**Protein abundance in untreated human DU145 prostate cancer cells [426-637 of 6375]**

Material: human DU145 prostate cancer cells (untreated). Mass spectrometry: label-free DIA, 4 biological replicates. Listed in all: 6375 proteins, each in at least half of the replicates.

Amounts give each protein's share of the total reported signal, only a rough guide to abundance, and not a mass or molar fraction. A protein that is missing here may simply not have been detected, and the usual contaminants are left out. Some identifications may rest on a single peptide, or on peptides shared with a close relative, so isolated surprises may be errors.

IDH1 [O75874]: 340 ppm; CLTA [P09496]: 340 ppm; PRPF19 [Q9UMS4]: 330 ppm; COX5B [P10606]: 330 ppm; MAT2A [P31153]: 330 ppm; CTSD [P07339]: 330 ppm; PSMD8 [P48556]: 330 ppm; LSM3 [P62310]: 330 ppm; PSMB2 [P49721]: 330 ppm; RNH1 [P13489]: 330 ppm; TCEA1 [P23193]: 330 ppm; TMOD3 [Q9NYL9]: 330 ppm; EIF3C [Q99613]: 330 ppm; SNRPGP15/SNRPG [A8MWD9]: 330 ppm; LMAN2 [Q12907]: 320 ppm; UBE2K [P61086]: 320 ppm.
AKR1B1 [P15121]: 320 ppm; TPT1 [P13693]: 320 ppm; TCP1 [P17987]: 320 ppm; SUMO1 [P63165]: 320 ppm; ATXN2L [Q8WWM7]: 320 ppm; CORO1C [Q9ULV4]: 320 ppm; PSMA1 [P25786]: 320 ppm; MAGOH/MAGOHB [P61326]: 310 ppm; AK1 [P00568]: 310 ppm; PRKAR1A [P10644]: 310 ppm; YWHAQ [P27348]: 310 ppm; HYOU1 [Q9Y4L1]: 310 ppm; DCTN2 [Q13561]: 310 ppm; EIF4H [Q15056]: 310 ppm; PFKP [Q01813]: 310 ppm; ACAT1 [P24752]: 310 ppm.
DYNC1LI2 [O43237]: 310 ppm; FUBP1 [Q96AE4]: 310 ppm; RRS1 [Q15050]: 310 ppm; HEATR1 [Q9H583]: 310 ppm; EPRS1 [P07814]: 310 ppm; SERPINH1 [P50454]: 310 ppm; FLNC [Q14315]: 310 ppm; SNRNP70 [P08621]: 310 ppm; EIF3B [P55884]: 300 ppm; RPS5 [P46782]: 300 ppm; SSR1 [P43307]: 300 ppm; RPS11 [P62280]: 300 ppm; LMAN1 [P49257]: 300 ppm; DDX21 [Q9NR30]: 300 ppm; ELAVL1 [Q15717]: 300 ppm; LBR [Q14739]: 300 ppm.
GART [P22102]: 300 ppm; RAB6A [P20340]: 300 ppm; CNN3 [Q15417]: 300 ppm; ICAM1 [P05362]: 300 ppm; ATP2A2 [P16615]: 300 ppm; UQCRFS1 [P47985]: 300 ppm; RPL9 [P32969]: 290 ppm; AP2B1 [P63010]: 290 ppm; TNPO1 [Q92973]: 290 ppm; RPN2 [P04844]: 290 ppm; HMGA1 [P17096]: 290 ppm; IPO5 [O00410]: 290 ppm; COPB1 [P53618]: 290 ppm; BZW1 [Q7L1Q6]: 290 ppm; FSCN1 [Q16658]: 290 ppm; PAFAH1B3 [Q15102]: 290 ppm.
RPS27 [P42677]: 290 ppm; FDPS [P14324]: 290 ppm; ATXN10 [Q9UBB4]: 290 ppm; GSPT1 [P15170]: 290 ppm; PDCD6IP [Q8WUM4]: 290 ppm; ELOB [Q15370]: 290 ppm; TYMS [P04818]: 290 ppm; ARHGDIA [P52565]: 290 ppm; NSMCE2 [Q96MF7]: 280 ppm; CDC73 [Q6P1J9]: 280 ppm; PTGES [O14684]: 280 ppm; YARS1 [P54577]: 280 ppm; LARS1 [Q9P2J5]: 280 ppm; SRSF10 [O75494]: 280 ppm; ASPH [Q12797]: 280 ppm; CRKL [P46109]: 280 ppm.
PIP4K2A [P48426]: 280 ppm; ACTR3 [P61158]: 280 ppm; RAP1A [P62834]: 280 ppm; ABCE1 [P61221]: 280 ppm; MATR3 [P43243]: 280 ppm; BUB3 [O43684]: 280 ppm; ARPC5 [O15511]: 280 ppm; PRDX2 [P32119]: 280 ppm; HPCAL1 [P37235]: 280 ppm; RSL1D1 [O76021]: 280 ppm; GMPS [P49915]: 280 ppm; FH [P07954]: 280 ppm; MAPRE1 [Q15691]: 280 ppm; YWHAH [Q04917]: 280 ppm; SF3B2 [Q13435]: 280 ppm; IMPDH2 [P12268]: 280 ppm.
BCCIP [Q9P287]: 280 ppm; VARS1 [P26640]: 270 ppm; DDX1 [Q92499]: 270 ppm; PSMA5 [P28066]: 270 ppm; ATP5MG [O75964]: 270 ppm; TMSB10 [P63313]: 270 ppm; PAK2 [Q13177]: 270 ppm; RBBP7 [Q16576]: 270 ppm; RANGAP1 [P46060]: 270 ppm; MACROH2A1 [O75367]: 270 ppm; SND1 [Q7KZF4]: 270 ppm; ACO1 [P21399]: 270 ppm; HDGF [P51858]: 270 ppm; RPS15 [P62841]: 270 ppm; PSMC5 [P62195]: 270 ppm; NCSTN [Q92542]: 270 ppm.
SPTBN1 [Q01082]: 270 ppm; RPL18A [Q02543]: 270 ppm; SEPTIN9 [Q9UHD8]: 270 ppm; DDX17 [Q92841]: 270 ppm; ACADVL [P49748]: 270 ppm; SORD [Q00796]: 270 ppm; HUWE1 [Q7Z6Z7]: 270 ppm; PSMB3 [P49720]: 270 ppm; U2AF2 [P26368]: 270 ppm; RPS20 [P60866]: 270 ppm; BLVRA [P53004]: 270 ppm; HLA-A [P04439]: 270 ppm; PSMD14 [O00487]: 260 ppm; ECHS1 [P30084]: 260 ppm; FXR2 [P51116]: 260 ppm; NDUFV2 [P19404]: 260 ppm.
BLVRB [P30043]: 260 ppm; VPS29 [Q9UBQ0]: 260 ppm; PFN2 [P35080]: 260 ppm; SSR4 [P51571]: 260 ppm; TPM1 [P09493]: 260 ppm; PSMB6 [P28072]: 260 ppm; EIF3L [Q9Y262]: 260 ppm; NARS1 [O43776]: 260 ppm; CBLL1 [Q75N03]: 260 ppm; ATL3 [Q6DD88]: 260 ppm; GARS1 [P41250]: 260 ppm; TMPO [P42167]: 260 ppm; MCM2 [P49736]: 260 ppm; MAP4 [P27816]: 260 ppm; RPA3 [P35244]: 260 ppm; DLST [P36957]: 260 ppm.
CD44 [P16070]: 260 ppm; PDLIM7 [Q9NR12]: 260 ppm; MGST1 [P10620]: 250 ppm; STT3A [P46977]: 250 ppm; PHGDH [O43175]: 250 ppm; HADHB [P55084]: 250 ppm; KIF5B [P33176]: 250 ppm; ZNF207 [O43670]: 250 ppm; EHD2 [Q9NZN4]: 250 ppm; ARPC2 [O15144]: 250 ppm; RPL36AL [Q969Q0]: 250 ppm; EPHX1 [P07099]: 250 ppm; MCM5 [P33992]: 250 ppm; PUF60 [Q9UHX1]: 250 ppm; IL18 [Q14116]: 250 ppm; EIF3I [Q13347]: 250 ppm.
COX5A [P20674]: 250 ppm; UFD1 [Q92890]: 250 ppm; OAT [P04181]: 250 ppm; ANXA11 [P50995]: 250 ppm; HNRNPH3 [P31942]: 250 ppm; ARPC5L [Q9BPX5]: 250 ppm; RDX [P35241]: 250 ppm; NT5E [P21589]: 250 ppm; ARPC3 [O15145]: 250 ppm; PLOD2 [O00469]: 240 ppm; KHDRBS1 [Q07666]: 240 ppm; PSMC3 [P17980]: 240 ppm; H2AZ1/H2AZ2 [P0C0S5]: 240 ppm; GCLC [P48506]: 240 ppm; RBBP4 [Q09028]: 240 ppm; RFC4 [P35249]: 240 ppm.
MYO1C [O00159]: 240 ppm; EIF2S3 [P41091]: 240 ppm; LRRC47 [Q8N1G4]: 240 ppm; ATP5PO [P48047]: 240 ppm; PSMD5 [Q16401]: 240 ppm; NUTF2 [P61970]: 240 ppm; EIF4G1 [Q04637]: 240 ppm; DYNC1H1 [Q14204]: 240 ppm; CCT5 [P48643]: 240 ppm; SON [P18583]: 240 ppm; MCM3 [P25205]: 240 ppm; TAGLN [Q01995]: 240 ppm; UBE2L3 [P68036]: 240 ppm; TAPBP [O15533]: 240 ppm; TMEM33 [P57088]: 240 ppm; SSRP1 [Q08945]: 240 ppm.
EHD1 [Q9H4M9]: 240 ppm; PAFAH1B2 [P68402]: 240 ppm; RBM39 [Q14498]: 240 ppm; USP5 [P45974]: 240 ppm; OTUB1 [Q96FW1]: 240 ppm; TFG [Q92734]: 230 ppm; GNB2 [P62879]: 230 ppm; NIBAN2 [Q96TA1]: 230 ppm; PSME3 [P61289]: 230 ppm; RTCB [Q9Y3I0]: 230 ppm; IMMT [Q16891]: 230 ppm; RNPS1 [Q15287]: 230 ppm; CAMK2G [Q13555]: 230 ppm; CNN2 [Q99439]: 230 ppm; RBM4 [Q9BWF3]: 230 ppm; ANXA6 [P08133]: 230 ppm.
PPP1CA [P62136]: 230 ppm; PRMT1 [Q99873]: 230 ppm; BAZ1A [Q9NRL2]: 230 ppm; MCM4 [P33991]: 230 ppm.